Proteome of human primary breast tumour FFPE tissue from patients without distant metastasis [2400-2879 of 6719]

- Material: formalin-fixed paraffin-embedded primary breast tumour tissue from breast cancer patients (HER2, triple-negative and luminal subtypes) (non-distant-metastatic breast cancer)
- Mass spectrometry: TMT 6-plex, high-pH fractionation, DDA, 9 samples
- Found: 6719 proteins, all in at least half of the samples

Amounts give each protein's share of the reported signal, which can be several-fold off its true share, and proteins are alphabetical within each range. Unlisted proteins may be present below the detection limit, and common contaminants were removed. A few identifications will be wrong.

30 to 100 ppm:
- ABAT
- ABCB10
- ABCD1
- ABR
- ACAP2
- ACBD5
- ACE
- ACOT13
- ACP2
- ACSL4
- ACSS2
- ACSS3
- ADA
- ADI1
- ADRM1
- AGA
- AGFG1
- AGPS
- AIDA
- AIMP2
- AKAP13
- ALG2
- ANK3
- ANO10
- AP3S1
- APOBEC3G
- APOC3
- APOL1
- APOL3
- APPL1
- AQR
- ARFGAP1
- ARFGEF3
- ARFIP2
- ARHGAP18
- ARHGAP25
- ARHGAP45
- ARHGEF7
- ARL1
- ARL8A
- ARMC6
- ATP2C1
- ATP5F1E
- ATP5PF
- ATP6V1F
- ATP9A
- AUH
- B3GAT3
- B4GALT1
- BAG2
- BAG3
- BAIAP2
- BASP1
- BIN1
- BIN2
- BPHL
- BPNT2
- BSPRY
- BTF3L4
- C11orf54
- C1QB
- C1R
- C1S
- C8G
- C8orf82
- CANT1
- CARD19
- CASKIN2
- CASP6
- CBX1
- CC2D1B
- CCDC93
- CCS
- CD2BP2
- CD63
- CD9
- CDC42EP4
- CDH13
- CELF2
- CEP170
- CFAP20
- CHAMP1
- CHMP3
- CHP1
- CIB1
- CISD1
- CLIC6
- CMPK2
- CNNM3
- CNPY3
- COG7
- COL11A1
- COL15A1
- COPS5
- COPS6
- CPQ
- CPVL
- CSNK1D
- CSNK2B
- CSRP2
- CTDP1
- CTSB
- CUL4A
- CUTA
- DAP3
- DBT
- DDI2
- DDX27
- DENR
- DGLUCY
- DHODH
- DHX36
- DLGAP4
- DNAJA3
- DNAJB11
- DNAJB12
- DNAJB2
- DNAJB6
- DNAJC7
- DNPH1
- DPYD
- DTD1
- DTX3L
- DYNLRB1
- EBNA1BP2
- ECHDC3
- ECI2
- EEFSEC
- EHBP1L1
- EIF3M
- ELMO2
- ELP3
- EMC7
- ENO2
- ENOPH1
- ENTPD1
- EPHX2
- EPN1
- ESRP2
- ETHE1
- EXOC5
- FAM162A
- FAM50A
- FAM91A1
- FAM98A
- FASTKD5
- FKBP15
- FKBP2
- FKBP8
- FMNL2
- FMR1
- FOCAD
- FUCA2
- FUNDC2
- FXR2
- FYB1
- GABARAPL2
- GADD45GIP1
- GALNT3
- GATAD2A
- GATAD2B
- GCA
- GET4
- GGPS1
- GHDC
- GHITM
- GLRX
- GLS
- GMFB
- GMFG
- GMIP
- GMPR2
- GNB2
- GOLIM4
- GOLPH3L
- GPAA1
- GRIPAP1
- GSK3A
- GTF2F2
- GTF3C1
- GTF3C2
- GTPBP4
- H2BC1
- HAGH
- HDGFL2
- HECTD1
- HECTD3
- HIBADH
- HLA-C
- HLA-DPB1
- HLA-DQB1
- HOMER3
- HS1BP3
- HSD17B8
- HSPB6
- HSPBP1
- HTRA2
- ICAM1
- IDH3G
- IFI35
- IGHV3-72
- IK
- IKBIP
- IMPA1
- INTS1
- IRF3
- ISG20
- ITGAL
- ITGAM
- ITPA
- JPT1
- KDM1A
- KLC4
- KPNA6
- KYAT3
- L2HGDH
- LGMN
- LIG3
- LMOD1
- LNPEP
- LPCAT3
- LRATD2
- LRRC15
- LRSAM1
- LSM8
- LYN
- LZIC
- MAN1B1
- MAP2K4
- MAP4K4
- MAP7D1
- MAPK13
- MAPRE2
- MBD2
- MCAT
- MCCC1
- METTL26
- MFAP1
- MGAT1
- MGP
- MICOS13
- MMAA
- MMAB
- MNDA
- MOB1B
- MOCS3
- MON2
- MPO
- MRM3
- MRPL16
- MRPL22
- MRPL28
- MRPL3
- MRPL43
- MRPL47
- MRPL49
- MRPL9
- MRPS2
- MRPS28
- MRPS31
- MRPS34
- MRPS6
- MRPS7
- MRRF
- MSH6
- MSI2
- MTA1
- MTHFD1L
- MUC5B
- MVD
- MYBBP1A
- MYCBP2
- NAA10
- NAA50
- NADSYN1
- NAE1
- NCBP2
- NCF4
- NCK2
- NCOR2
- NDUFA10
- NDUFA5
- NDUFB4
- NDUFB6
- NDUFS8
- NELFB
- NEMF
- NFIC
- NHERF2
- NHLRC2
- NOP2
- NOP58
- NRAS
- NT5C2
- NT5DC1
- NT5DC2
- NUB1
- NUP188
- NUP62
- NUP88
- OCRL
- ORM2
- OS9
- OSBPL8
- OXR1
- P3H3
- PALM
- PALM2AKAP2
- PARP14
- PCYT1A
- PCYT2
- PDE12
- PDGFRB
- PDIA5
- PDLIM2
- PDS5B
- PECAM1
- PFDN5
- PI4KB
- PIGS
- PIK3R4
- PIN4
- PITHD1
- PITPNA
- PKN2
- PLBD2
- PLCG1
- PLPBP
- POFUT2
- POLD1
- POLDIP3
- POLR2A
- POLR2H
- POTEJ
- PPA2
- PPM1B
- PPP4R1
- PPP6C
- PRG2
- PRKG1
- PRPS1
- PSIP1
- PTGR2
- PTPN2
- PTRHD1
- PYCR3
- QDPR
- RAB22A
- RAB43
- RABL3
- RAE1
- RALGAPB
- RANBP3
- RARS2
- RBM10
- RBP4
- REEP6
- REPS1
- RGL2
- RMDN1
- RNASET2
- RNF20
- RNF40
- RNPS1
- RP2
- RPS27
- RPS6KA1
- RPTOR
- RRM2
- RRP12
- RRS1
- RTCA
- RTN1
- S100A1
- S100P
- SAFB2
- SAMD9
- SAR1B
- SCAMP4
- SCRN2
- SCYL2
- SDR39U1
- SEC62
- SEP15
- SERPINA5
- SERPINA6
- SF1
- SHMT1
- SIGLEC1
- SIRPA
- SKP1
- SLC25A4
- SLC27A1
- SLC35B2
- SLC44A2
- SMAP
- SMAP2
- SMPD4
- SNAP23
- SNX18
- SNX8
- SNX9
- SORBS3
- SPINT1
- SPRYD4
- SPTLC2
- SRPK1
- STAB1
- STAG2
- STAT2
- STAU2
- STK39
- STRBP
- STRIP1
- STX5
- SUMF2
- SUMO1
- SUN1
- SUOX
- SYAP1
- SYK
- SYNGR2
- TAPBP
- TBC1D10B
- TBC1D15
- TBC1D5
- TBL1XR1
- TFIP11
- TMC4
- TMEM126A
- TMSB10
- TMX3
- TNFAIP2
- TNPO3
- TNS3
- TOMM20
- TOMM34
- TOP1
- TP53RK
- TPMT
- TRAM1
- TRAPPC5
- TRIM3
- TRIM56
- TSC2
- TTC1
- TUBG1
- TUBGCP2
- TXNDC12
- UBA5
- UBE2D3
- UBE2L6
- UBE2O
- UBE3A
- UBE3C
- UBE4A
- UBL4A
- UBLCP1
- UBXN7
- UFM1
- USE1
- USP15
- USP39
- VPS11
- VPS18
- VPS25
- VPS26B
- VPS51
- VPS53
- VTI1B
- WASHC2A
- WDFY4
- WDR26
- WDR44
- XAB2
- YBX3
- YES1
- YTHDC1
- YTHDC2
- ZPR1